Title: def Peptide deformylase in Yersinia pestis

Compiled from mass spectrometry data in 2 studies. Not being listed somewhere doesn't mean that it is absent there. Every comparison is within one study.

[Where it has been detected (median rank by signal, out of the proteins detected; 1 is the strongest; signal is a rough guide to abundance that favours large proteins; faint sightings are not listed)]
• cultured cells; rank 430 of 1600 (1 study)
• flea proventriculus (Yersinia pestis with Xenopsylla cheopis); rank 880 of 1300 (1 study)

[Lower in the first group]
• hdfR deletion vs wild type, grown at 37 °C — Yersinia pestis KIM10+ grown in LB broth at 37 °C to mid-exponential phase — 1.9x (n=5)